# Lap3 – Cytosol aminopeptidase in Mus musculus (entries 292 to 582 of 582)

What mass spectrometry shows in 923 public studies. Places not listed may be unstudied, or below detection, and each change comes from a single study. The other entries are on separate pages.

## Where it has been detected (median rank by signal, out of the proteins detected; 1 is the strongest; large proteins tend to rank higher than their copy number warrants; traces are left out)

* neocortex	#1200 of 5100 (1 study)
* cortical neurons (Mus musculus with West Nile virus)	#1200 of 4800 (1 study)
* spleen B cells	#1300 of 5900 (2 studies, 1300 to 1400)
* muscle stem cells	#1300 of 5900 (2 studies, 1300 to 1400)
* dentate gyrus	#1100 of 3800 (2 studies, 940 to 1200)
* B cells	#1400 of 6000 (3 studies, 1300 to 1700)
* peritoneal macrophages	#1500 of 6800 (1 study)
* dorsal root ganglion macrophages	#770 of 1900 (1 study)
* synovial fluid	#790 of 2000 (1 study)
* peritoneal exudate cells	#1200 of 4700 (1 study)
* motor cortex	#830 of 2100 (1 study)
* forebrain excitatory neurons	#1300 of 4700 (1 study)
* saliva	#960 of 2700 (1 study)
* embryo	#1400 of 5400 (2 studies, 360 to 2400)
* cultured hippocampal neurons	#1300 of 4400 (1 study)
* intestinal villus	#610 of 1000 (1 study)
* leukemia stem cells	#1500 of 6100 (2 studies, 780 to 2200)
* middle cerebral artery	#630 of 1100 (1 study)
* inhibitory forebrain neurons	#1200 of 3800 (1 study)
* Hoxb8-FL cells	#980 of 2600 (1 study)
* orthotopic ovarian tumor	#590 of 930 (1 study)
* medial prefrontal cortex	#960 of 2400 (1 study)
* bone marrow monocytes	#1300 of 4100 (1 study)
* calvaria	#1400 of 4600 (1 study)
* neural retina	#1600 of 6200 (2 studies, 1200 to 2000)
* LSK hematopoietic stem and progenitor cells	#790 of 1500 (1 study)
* naive CD4+ T cells	#1300 of 3800 (3 studies, 1100 to 1700)
* cerebrospinal fluid	#890 of 1800 (1 study)
* circle of Willis	#1300 of 4000 (1 study)
* superior mesenteric artery	#1000 of 2400 (1 study)
* cortical neurons	#1600 of 5500 (7 studies, 1200 to 1900)
* small mesenteric artery	#700 of 1100 (1 study)
* lung neutrophils	#1400 of 4000 (2 studies, 820 to 1900)
* pre-B cells	#1200 of 3000 (2 studies, 810 to 1600)
* Hoxb8-derived neutrophils	#1400 of 3900 (1 study)
* retina	#1500 of 4500 (10 studies, middle half 1300 to 1800)
* tendon	#1200 of 3000 (2 studies, 1100 to 1400)
* blood basophils	#1400 of 3700 (1 study)
* blood myeloid cells	#1800 of 6000 (1 study)
* hippocampal CA pyramidal cell layer	#1500 of 3800 (1 study)
* dentate gyrus granule cell layer	#1500 of 3700 (1 study)
* γδT17 cells	#2000 of 6100 (1 study)
* bone marrow-derived macrophages (Mus musculus with Mycobacterium avium)	#1200 of 2100 (1 study)
* splenic CD4+ T cells	#1100 of 1700 (1 study)
* bone marrow neutrophils	#1700 of 4000 (3 studies, 1600 to 1800)
* liver endothelial cells	#1800 of 4100 (1 study)
* glomerular endothelial cells	#1800 of 4000 (1 study)
* marginal zone B cells	#2000 of 4900 (1 study)
* splenic marginal zone B cells	#2000 of 4900 (1 study)
* full-grown oocytes	#1900 of 4200 (1 study)
* morula	#1900 of 4300 (2 studies, 1600 to 2300)
* B16-F10 cells	#2500 of 7400 (1 study)
* mesangial cells	#1800 of 3500 (1 study)
* mammary xenograft tumor (Homo sapiens with Mus musculus)	#2800 of 8100 (1 study)
* aortic root	#1600 of 2400 (1 study)
* 8-cell embryo	#2000 of 3900 (2 studies, 1600 to 2400)
* hippocampal graft (Homo sapiens with Mus musculus)	#2800 of 7600 (1 study)
* cerebral microvessels	#1600 of 2300 (1 study)
* late 2-cell embryo	#2500 of 5200 (2 studies, 2000 to 2900)
* late 1-cell embryo	#2700 of 5200 (2 studies, 2300 to 3100)
* MII oocytes	#2900 of 5200 (2 studies, 2700 to 3100)

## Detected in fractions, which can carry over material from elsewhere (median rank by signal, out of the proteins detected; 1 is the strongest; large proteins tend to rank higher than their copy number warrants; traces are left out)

* liver, post-nuclear supernatant	#47 of 3800 (1 study)
* small intestine, extracellular vesicles	#27 of 900 (1 study)
* SCLC cells, extracellular vesicles	#49 of 2300 (1 study)
* feces, extracellular proteins (Mus musculus with microbial community)	#26 of 370 (1 study)
* liver, extracellular vesicles	#53 of 1400 (1 study)
* liver, cytoplasm	#130 of 6600 (1 study)
* embryonic fibroblasts, cytoplasm	#120 of 2000 (1 study)
* hepatocytes, culture medium	#100 of 1400 (1 study)
* primary hepatocytes, culture medium	#160 of 2900 (1 study)
* mesothelial cells, cytosol	#190 of 4200 (1 study)
* pancreas, soluble fraction	#200 of 4000 (1 study)
* mesothelial cells, membranes	#270 of 6000 (1 study)
* embryonic stem cells, cytosol	#200 of 3300 (1 study)
* gastrocnemius muscle, soluble fraction	#230 of 4300 (1 study)
* kidney, nuclear extract	#300 of 7200 (1 study)
* small intestinal epithelial cells, membranes	#300 of 6400 (1 study)
* liver, nuclear extract	#360 of 6500 (1 study)
* kidney, extracted fraction	#220 of 2300 (1 study)
* kidney, mitochondria	#170 of 1100 (2 studies, 170 to 180)
* fibroblasts, culture medium	#230 of 1900 (2 studies, 220 to 230)
* hepatic stellate cells, membranes	#320 of 3900 (1 study)
* kidney tubular epithelial cells, mitochondria	#200 of 1400 (1 study)
* stem cells, chromatin	#350 of 4300 (1 study)
* skeletal muscle, mitochondria	#170 of 1000 (1 study)
* brain endothelial cells, culture medium	#240 of 2000 (1 study)
* small intestinal epithelial cells, cytosol	#380 of 4900 (1 study)
* heart, mitochondria	#200 of 1300 (7 studies, 160 to 360)
* skeletal muscle, cytosol	#220 of 1500 (1 study)
* embryonic fibroblasts, membranes	#360 of 3700 (1 study)
* brown adipose tissue, mitochondria	#200 of 1100 (7 studies, 140 to 290)
* brain, synaptoneurosomes	#380 of 4300 (1 study)
* hepatic stellate cells, cytosol	#330 of 3100 (1 study)
* heart, membranes	#420 of 4900 (1 study)
* primary hepatocytes, insoluble fraction	#290 of 2200 (1 study)
* brown adipocytes, mitochondria	#370 of 3200 (1 study)
* liver, mitochondria	#270 of 1600 (9 studies, middle half 200 to 300)
* brain endothelial cells, extracellular vesicles	#500 of 4900 (1 study)
* C2C12 myotubes, culture medium	#260 of 1200 (1 study)
* 4T1 cells, extracellular vesicles	#250 of 1100 (1 study)
* striatum, synaptosomes	#690 of 7800 (1 study)
* brain, mitochondria	#420 of 2400 (3 studies, 320 to 500)
* liver, membranes	#500 of 3500 (1 study)
* striatum, synaptic membranes	#470 of 3000 (1 study)
* 9091 pancreatic cancer cells, culture medium	#450 of 2700 (1 study)
* frontal cortex, synaptosomes	#480 of 3000 (1 study)
* hippocampus, synaptosomes	#620 of 4900 (4 studies, 380 to 1200)
* MC38 cells, culture medium	#380 of 1800 (1 study)
* iKras PDAC cells, OOPS organic phase	#460 of 2600 (1 study)
* bone marrow-derived macrophages, culture medium	#320 of 1200 (1 study)
* bone marrow, membranes	#850 of 8500 (1 study)
* brain, membranes	#580 of 3900 (3 studies, 500 to 990)
* cerebral cortex, synaptoneurosomes	#680 of 5500 (2 studies, 640 to 720)
* spinal cord, insoluble fraction	#580 of 3800 (1 study)
* astrocytes, culture medium	#540 of 3400 (1 study)
* cerebral cortex, synaptosomes	#770 of 6400 (2 studies, 440 to 1100)
* heart left ventricle, soluble fraction	#590 of 3800 (1 study)
* cortical cultures, culture medium	#480 of 2500 (1 study)
* hippocampus, cytosol	#870 of 7800 (1 study)
* brain and spinal cord, myelin	#680 of 4400 (1 study)
* synaptosomes	#500 of 2300 (2 studies, 430 to 560)
* C2C12 cells, cytoplasm	#880 of 6900 (1 study)
* heart, decellularized extracellular matrix	#540 of 2600 (1 study)
* reprogrammed hepatocytes, culture medium	#440 of 1700 (1 study)
* embryonic fibroblasts, culture medium	#510 of 2300 (2 studies, 300 to 720)
* MH-S cells, extracellular vesicles	#700 of 4300 (1 study)
* cortical cultures, culture medium (Mus musculus with Human alphaherpesvirus 1)	#550 of 2600 (1 study)
* pancreatic cancer cells, culture medium	#580 of 2800 (1 study)
* cortical neurons, membranes	#490 of 1900 (1 study)
* bone marrow, cytoplasm	#1000 of 7300 (1 study)
* hippocampus, FACS-sorted mossy fiber synaptosomes	#580 of 2400 (1 study)
* skeletal muscle, soluble fraction	#660 of 3100 (1 study)
* embryonic stem cells, nucleus	#890 of 5400 (2 studies, 320 to 1500)
* cancer-associated fibroblasts, culture medium	#730 of 3400 (1 study)
* brain microvessels, microvascular fragments	#1200 of 9100 (1 study)
* brain, synaptic vesicles	#720 of 3100 (1 study)
* intestinal organoids, mitochondria	#680 of 2700 (1 study)
* cerebral cortex, cytosol	#1200 of 8200 (1 study)
* embryonic stem cells, nuclear extract	#770 of 3200 (2 studies, 470 to 1100)
* inferior colliculus, synaptosome-enriched P2 fraction	#960 of 4700 (1 study)
* hippocampus, P2 membrane fraction	#760 of 2900 (1 study)
* brain, extracellular vesicles	#780 of 2900 (2 studies, 480 to 1100)
* retina photoreceptor segments, photoreceptor segments	#820 of 3000 (1 study)
* striatum synaptosomes, synaptosomes	#760 of 2500 (1 study)
* T-cell blasts, T-cell immunological synaptosomes	#890 of 3300 (1 study)
* liver, nucleus	#810 of 2800 (1 study)
* T-cell blasts, exosomes	#910 of 3500 (1 study)
* embryonic stem cells, mitotic chromosomes	#880 of 3100 (1 study)
* lung, nuclear extract	#1400 of 7400 (1 study)
* pluripotent stem cells, chromatin	#1200 of 5600 (1 study)
* retina, membranes	#1200 of 4200 (1 study)
* gonadal white adipocytes, culture medium	#1500 of 6900 (1 study)
* bone marrow neutrophils, neutrophil extracellular traps	#1300 of 4600 (1 study)
* cortical neuron soma, soma	#1600 of 5800 (1 study)
* embryonic stem cells, chromatin	#1900 of 7900 (1 study)

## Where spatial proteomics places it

* mitochondrion (UniProt gives cytoplasm)	cortical neurons, E14TG2a cells, RAW264.7 cells

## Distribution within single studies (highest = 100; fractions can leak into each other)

* left ventricle 100, right ventricle 79, right atrium 50, left atrium 44
* podocytes 100, glomerular endothelial cells 43, mesangial cells 42
* skeletal muscle 100, liver 71, kidney 68, lung 46, down to telencephalon 32
* kidney 100, liver 92, brain 31
* kidney 100, lung 27, thymus 13, spleen 13
* blastocyst 100, morula 38, 8-cell embryo 34, 4-cell embryo 25, down to MII oocytes 21
* skeletal muscle 100, muscle-tendon junction 90, tendon 46
* liver 100, kidney 94, brain 24
* kidney 100, liver 50, heart 40, gonadal adipose tissue 30, down to bone marrow 6
* fractions of neural stem cells: cytosol 100, whole 63, nucleus 25
* fractions of 4T1 cells: motile vesicles 100, blebbisomes 55, 2800 g pellet 40, large extracellular vesicles 20, down to small extracellular vesicles 7

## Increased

* angiotensin II infusion vs saline — aorta segments of adult male Ldlr-/- mice — 1.6x (n=48)
* LPS + IL-4 stimulation vs naive — primary B cells from mouse lymph nodes, activated in culture — 3x (n=3)
* activated vs naive — primary B cells from mouse lymph nodes — 3.2x (n=3)
* LPS and IL-4 (24 h) vs naive — CD19+ B cells sorted from lymph nodes of adult C57BL/6 mice — 2.4x (n=3)
* TLR9 ligand added vs none, in wild-type B cells stimulated with anti-IgM and anti-CD40 — splenic CD23+ B cells from mice, purified and stimulated in vitro — 1.4x (n=4)
* TLR9 ligand added vs none, in Rock1 knockout B cells stimulated with anti-IgM and anti-CD40 — splenic CD23+ B cells from mice, purified and stimulated in vitro — 1.4x (n=4)
* anti-CD40 (40 h) vs naive — B cells purified from lymph nodes of adult C57BL/6 mice — 1.8x (n=3)
* anti-CD40 + IL-4 (40 h) vs naive — B cells purified from lymph nodes of adult C57BL/6 mice — 3.5x (n=3)
* anti-IgM (40 h) vs naive — B cells purified from lymph nodes of adult C57BL/6 mice — 3x (n=3)
* anti-IgM + anti-CD40 (40 h) vs naive — B cells purified from lymph nodes of adult C57BL/6 mice — 4.1x (n=3); this study has 2 more such comparisons
* blastocyst vs full-grown oocyte — blastocysts from C57BL/6J female x PWK/PhJ male mice, cultured in vitro from 8-cell embryos vs full-grown oocytes of C57BL/6J female mice — 66x (n=2)
* 5 days after Trypanosoma brucei brucei infection vs before infection, in haptoglobin-knockout mice — blood plasma of haptoglobin-knockout mice — 1.9x (n=4)
* 12 days after Trypanosoma brucei brucei infection vs before infection, in haptoglobin-knockout mice — blood plasma of haptoglobin-knockout mice — 1.6x (n=3)
* malaria-associated ARDS at 7 days post-infection vs uninfected control — TCA/acetone-precipitated serum of adult male DBA/2 mice — 11x (n=4)
* malaria-associated ARDS at 9 days post-infection vs uninfected control — TCA/acetone-precipitated serum of adult male DBA/2 mice — 6.5x (n=4)
* M1 polarisation vs M0, wild-type macrophages — conditioned medium (secretome) of cultured wild-type mouse bone marrow-derived macrophages — 1.5x (n=4)
* leukemia with heterozygous mutant IL7R vs control pro/pre-B cells — sorted CD45-intermediate B220-intermediate IgM-negative pro- and pre-B cell precursors from bone marrow of mice — 1.6x (n=3)
* leukemia with homozygous mutant IL7R vs control pro/pre-B cells — sorted CD45-intermediate B220-intermediate IgM-negative pro- and pre-B cell precursors from bone marrow of mice — 1.7x (n=3)
* 4 weeks vs 1 week of age — brain of C57BL/6J mice — 2x (n=9)
* interferon gamma vs untreated — cultured Kras-driven mouse cancer cells (PMXS vector control line) — 1.3x (n=3)
* CD3/CD28 stimulation for 48 h vs not stimulated, Foxk1 knockout — CD8+ T cells from wild-type mice — 1.9x (n=4)
* ZNG1 mutant vs wild type, both with Beng50 — cultured mouse cells with mutant ZNG1 vs cultured mouse cells with wild-type ZNG1 — 1.8x (n=4)
* day 3 vs day 0 of reprogramming, wild-type — mouse embryonic fibroblasts and early iPSC colonies during reprogramming with Yamanaka factors — 2.2x (n=3)
* day 3 vs day 0 of reprogramming, CYLD-deficient — mouse embryonic fibroblasts and early iPSC colonies during reprogramming with Yamanaka factors — 1.9x (n=3)
* high-fat diet vs control diet — faeces of mice — 4x (n=9)
* Ssbp1 knockout vs control — ultrapure mitochondria isolated from hearts of 11-week-old mice — 1.9x (n=5)
* Ssbp1 knockout vs control — ultrapure mitochondria isolated from hearts of 17-week-old mice — 2.1x (n=5)
* heterozygous Chchd10 mutant knock-in vs wild type — heart tissue of mice — 2.2x (n=4)
* Polrmt knockout vs control — Percoll-purified mitochondria from hearts of mice — 1.9x (n=9)
* Tfam knockout vs control — Percoll-purified mitochondria from hearts of mice — 1.7x (n=2)
* Lrpprc knockout vs control — Percoll-purified mitochondria from hearts of mice — 1.6x (n=3)
* Twnk knockout vs control — Percoll-purified mitochondria from hearts of mice — 1.8x (n=3)
* differentiated enterocyte-like state (Wnt inhibition with IWP-2) vs crypt-like state (Wnt stimulation with CHIR99021) — mini-gut organoids grown from mouse Lgr5+ intestinal stem cells in Matrigel — 1.7x (n=3)
* differentiated (Wnt inhibition, IWP-2) vs crypt-like (Wnt stimulation, CHIR99021) — mini-gut organoids grown in Matrigel from mouse Lgr5+ intestinal stem cells — 1.7x (n=3)
* 4 weeks vs 1 week of age — kidney of C57BL/6J mice — 3.1x (n=10)
* NPLC0393 vs no NPLC0393, both with CCl4 — liver of male C57BL/6 mice — 1.3x (n=3)
* 4 weeks vs 1 week of age — liver of C57BL/6J mice — 2.2x (n=10)
* bleomycin-induced fibrosis at day 28 vs healthy day 0 — lung tissue of mice — 1.5x (n=4)
* bleomycin vs saline, in Vcan heterozygous mice — lung tissue of mice — 3.9x (n=3)
* day 21 vs day 7 of osteogenic differentiation — matrix vesicles isolated from extracellular matrix of MC3T3-E1 mouse osteoblast cultures — 1.5x (n=3)
* 4F mini-oocytes (day 21) vs in vivo fully grown oocytes — oocyte-like cells (mini-oocytes) induced in culture from mouse embryonic stem cells vs fully grown oocytes collected from ovaries of mice — 3.1x (n=3)
* 8F mini-oocytes (day 21) vs in vivo fully grown oocytes — oocyte-like cells (mini-oocytes) induced in culture from mouse embryonic stem cells vs fully grown oocytes collected from ovaries of mice — 4.9x (n=3)
* 24 h activation with anti-CD3/CD28 vs resting, young mice — naive CD4+ T cells purified from spleens of mice — 2.2x (n=3)
* Mfn2 knockout vs control, at 8 weeks — YFP-high sorted Purkinje neurons of mice — 2.8x (n=3)
* IFN-γ activation vs resting — phagosomes isolated from RAW264.7 mouse macrophages — 4.4x (n=3)
* dietary restriction vs ad libitum feeding — small intestinal crypts of young mice — 1.5x (n=4)
* activated (CD11a-positive) vs control (CD11a-negative) CD4+ T cells, in wild-type mice — flow-sorted splenic CD4+ T cells from Plasmodium chabaudi-infected mice at day 6 of infection — 1.5x (n=3)
* activated (CD11a-positive) vs control (CD11a-negative) CD4+ T cells, in P2rx7 knockout mice — flow-sorted splenic CD4+ T cells from Plasmodium chabaudi-infected mice at day 6 of infection — 2.1x (n=3)
* cold (5 °C) vs thermoneutral (30 °C), 3 weeks — subcutaneous white adipose tissue of male C57BL/6J mice — 1.5x (n=5)

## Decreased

* Myc knockout vs control — splenic follicular B cells from mice, sorted and activated in culture with anti-IgM and IL-4 for 24 h — 2x (n=3)
* rapamycin vs no rapamycin, both with anti-IgM + anti-CD40 + IL-4 — primary B cells from mouse lymph nodes, activated in culture — 1.5x (n=3)
* neonatal vs normal-hearing adult — cochleae of male BALB/c mice vs cochleae of adult male BALB/c mice — 1.8x (n=3)
* DSS colitis day 80 vs healthy — decellularized extracellular matrix of colon from mice — 2.5x (n=5)
* CYLD-deficient vs wild-type, day 4 of reprogramming — mouse embryonic fibroblasts and early iPSC colonies during reprogramming with Yamanaka factors — 1.5x (n=3)
* 24 h of epiblast-like cell induction vs untreated — mouse embryonic stem cells (E14TG2a) differentiated towards epiblast-like cells — 1.8x (n=4)
* 48 h of epiblast-like cell induction vs untreated — mouse embryonic stem cells (E14TG2a) differentiated towards epiblast-like cells — 2.9x (n=4)
* 72 h of epiblast-like cell induction vs untreated — mouse embryonic stem cells (E14TG2a) differentiated towards epiblast-like cells — 3.7x (n=4)
* serum/LIF steady state vs 2iL ground state — mouse E14Tg2a embryonic stem cells — 1.7x (n=3)
* epiblast-like stem cells (72 h) vs 2iL ground state — mouse E14Tg2a embryonic stem cells — 2.6x (n=3)
* 2iL to serum/LIF for 3 days vs 2iL — mouse E14Tg2a embryonic stem cells — 2.1x (n=3)
* 2iL to serum/LIF for 7 days vs 2iL — mouse E14Tg2a embryonic stem cells — 2.4x (n=3)
* epiblast-like cells (48 h differentiation) vs naive embryonic stem cells, both wild type — epiblast-like cells differentiated for 48 h from mouse J1 embryonic stem cells vs naive mouse J1 embryonic stem cells cultured in 2i/LIF — 3.8x (n=3)
* 8 weeks high-fat diet vs 8 weeks regular chow — epididymal visceral white adipose tissue of mice — 2.2x (n=5)
* 4 weeks high-fat diet then 4 weeks chow vs 8 weeks regular chow — epididymal visceral white adipose tissue of mice — 2.1x (n=5)
* 2'-fucosyllactose supplementation vs none, both on a high-fat diet — faeces of mice — 3.5x (n=9)
* 48 h vs 0 h — mouse embryonic stem cell-derived gastruloids — 1.9x (n=3)
* 72 h vs 0 h — mouse embryonic stem cell-derived gastruloids — 2.2x (n=3)
* 96 h vs 0 h — mouse embryonic stem cell-derived gastruloids — 2.4x (n=3)
* 120 h vs 0 h — mouse embryonic stem cell-derived gastruloids — 2x (n=3)
* day 4 neutrophils vs day 0 progenitors, control cells — neutrophils differentiated from mouse Hoxb8 cells for 4 days vs mouse Hoxb8 cell-derived progenitors, before differentiation — 1.5x (n=3)
* unilateral ureteral obstruction vs sham operation — kidney of adult mice — 3.1x (n=5)
* Apc/Smad4 intestinal cancer cachexia vs wild-type littermates, females — liver of C57BL/6N-background mice — 1.5x (n=2)
* Apc/Smad4 intestinal cancer cachexia vs wild-type littermates, males — liver of C57BL/6N-background mice — 1.5x (n=2)
* SEKI melanoma xenograft cachexia vs tumour-free controls, females — liver of BALB/c nude mice — 1.3x (n=2)
* SEKI melanoma xenograft cachexia vs tumour-free controls, males — liver of BALB/c nude mice — 1.4x (n=2)
* CCl4 vs olive oil control — liver of male C57BL/6 mice — 1.4x (n=3)
* MYC-driven hepatocellular carcinoma (MYC on) vs normal liver (MYC off) — liver of LAP-tTA/tetO-MYC mice — 3.1x (n=9)
* MARCH1 overexpression vs control vector — cell-surface proteins captured from mouse M1 myeloid leukemia cells — quantified only in control (n=5)
* postnatal day 5 vs day 2 — oocytes isolated from mouse ovaries — 3x (n=6)
* postnatal day 10 vs day 5 — oocytes isolated from mouse ovaries — 1.8x (n=6)
* postnatal day 15 vs day 10 — oocytes isolated from mouse ovaries — 2x (n=6)
* BB94 vs DMSO — conditioned medium of cultured pancreatic cancer cells derived from KPCP mouse tumors — 7x (n=3)
* Pkp2 conditional knockout vs control — right ventricle of mice — 1.3x (n=5)
* imiquimod with vehicle gel vs vehicle gel only — back skin of adult mice — 3.1x (n=6)
* exercise training vs sedentary — triceps muscle of mice — 1.6x (n=5)

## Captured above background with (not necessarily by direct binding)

* APEX2-CCNF biotinylation with biotin-phenol vs without biotin-phenol — streptavidin pull-downs from mouse N2a cells stably expressing myc-APEX2-CCNF — 3.9x (n=3)
* BIN1 isoform 1-TurboID vs cytosolic TurboID proximity labeling — streptavidin pull-downs of TurboID-biotinylated proteins from mouse N2a neuroblastoma cells stably expressing TurboID, labelled with 50 µM biotin for 30 min — 2.1x (n=3)
* SSBP1 antibody vs PABPC1 antibody — antibody-guided proximity-labeling pull-downs from mouse RAW264.7 macrophage cells — 2.6x (n=3)

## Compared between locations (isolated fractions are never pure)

* MoVes vs small EVs — extracellular vesicles from mouse 4T1 breast cancer cells — 15x higher (n=3)
* MoVes vs large EVs — extracellular vesicles from mouse 4T1 breast cancer cells — 4.3x higher (n=3)
* cerebellum vs hippocampus, males — Mus musculus synaptic membranes — 1.6x higher (n=4)
* GFP-positive interneurons vs GFP-negative cells, both from sham mice — Mus musculus — 2.1x lower (n=6)
* GFP-positive interneurons vs GFP-negative cells, both sham — Mus musculus — 2.9x lower (n=6)
* dorsal spinal cord vs dorsal root ganglia — Mus musculus — 1.6x higher (n=6)
* BFP-positive vs reporter-negative cells — FACS-sorted cells from mouse embryonic stem cell-derived gastruloids — 1.7x higher (n=3)
* heart vs skeletal muscle mitochondria, fed — Mus musculus mitochondria — 1.8x lower (n=5)
* heart vs skeletal muscle — Mus musculus — 2.1x lower (n=4)
* villi vs crypts, both pair-fed — Mus musculus — 2.3x higher (n=7)
* kidney vs brain — Mus musculus — 3.2x higher (n=2)
* kidney vs brain — Mus musculus — 3.8x higher (n=2)
* kidney vs liver, ZT7 — Mus musculus nuclear extract — 1.9x higher (n=3)
* kidney vs liver, ZT10 — Mus musculus nuclear extract — 1.9x lower (n=3)
* left atrium vs left ventricle — heart tissue of mice — 2.1x lower (n=3)
* Lgr5-high cells vs Lgr5-low cells — Mus musculus — 1.7x lower (n=12)
* liver vs heart — Mus musculus mitochondria — 1.8x higher (n=5)
* liver vs brain — Mus musculus — 2.9x higher (n=2)
* pericentric heterochromatin vs whole nuclei, liver — Mus musculus liver — quantified only in liver nuclei (n=3)
* liver vs brain — Mus musculus — 4.1x higher (n=2)
* lung vs kidney — Mus musculus — 4.2x lower (n=3)
* lung vs liver — Mus musculus membranes — 21x lower (n=3)
* lung vs liver, ZT7 — Mus musculus nuclear extract — 2.4x lower (n=3)
* lung vs liver, ZT10 — Mus musculus nuclear extract — 13x lower (n=3)
* nucleus vs whole cell input — mouse neural stem cells — 2.5x lower (n=4)
* nucleus vs cytosol — mouse neural stem cells — 4.1x lower (n=4)
* sorted mast cells vs total peritoneal exudate cells — Mus musculus — 1.5x higher (n=6)
* podocytes vs endothelial cells — Mus musculus — 2.2x higher (n=5)
* outer nuclear layer vs photoreceptor segments, in control mice — Mus musculus — 1.8x lower (n=6)
* right atrium vs right ventricle — heart tissue of mice — 1.6x lower (n=3)
* TIS vs parental cell lysate — Mus musculus T-cell blasts — 1.5x lower (n=3)
* exosomes vs parental cell lysate — Mus musculus T-cell blasts — 1.7x lower (n=3)
* tendon vs central muscle — soleus muscle of mice, dissected into parts — 2.2x lower (n=4)
* tendon vs muscle-tendon junction — soleus muscle of mice, dissected into parts — 2.1x lower (n=4)

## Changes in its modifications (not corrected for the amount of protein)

* S228+T230 phosphorylation (Q9CPY7): TrkC D240A;D242A knock-in vs wild type — cortex of 4-6 week-old mice — 16x lower (n=4)
* S238 phosphorylation (Q9CPY7): 32 °C vs 37 °C, both in 350 mOsm/l medium — quiescent primary lung fibroblasts from mice, grown to confluence in culture — 2.3x lower (n=2)